Title: Homo sapiens ASXL3 (Putative Polycomb group protein ASXL3) [Q9C0F0]

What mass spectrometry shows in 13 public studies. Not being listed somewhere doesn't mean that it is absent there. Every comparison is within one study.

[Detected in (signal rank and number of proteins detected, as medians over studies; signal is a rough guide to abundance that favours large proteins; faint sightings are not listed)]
• urinary bladder  rank 99 of 1600 (1 study)
• MO3.13 cells  rank 840 of 1600 (1 study)
• MCF10A cells  rank 1900 of 7800 (2 studies, 1500 to 2200)
• skeletal muscle  rank 2800 of 5100 (1 study)
• D283 Med cells  rank 6000 of 9600 (1 study)

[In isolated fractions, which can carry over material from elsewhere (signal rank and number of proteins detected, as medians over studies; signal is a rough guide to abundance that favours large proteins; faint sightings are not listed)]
• MDA-MB-231 cells, mitochondria  rank 620 of 2100 (1 study)

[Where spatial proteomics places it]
• nucleus  NCI-H727 cells, iNeurons

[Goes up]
• human U1 promonocytic cells latently infected with HIV-1 | DON vs untreated | 1.3× (n=3)
• human U1 promonocytic cells latently infected with HIV-1 | DON plus prostratin vs untreated | 1.4× (n=3)

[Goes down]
• human HEK cells with inducible His-tagged SPG7 | doxycycline-induced SPG7 E409Q vs uninduced (DMSO) | 2× (n=5)
• human K029A melanoma cells | chronic BRAF-inhibitor resistant vs parental, both DMSO-treated | 1.5× (n=3)

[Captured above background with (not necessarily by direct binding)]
• BioID streptavidin pull-downs of BirA*-GR from human Flp-In T-REx 293 cells vs streptavidin pull-downs of BirA* control from human Flp-In T-REx 293 cells | BirA*-GR pull-down vs BirA* alone, both with dexamethasone | quantified only in GR Dex (n=2)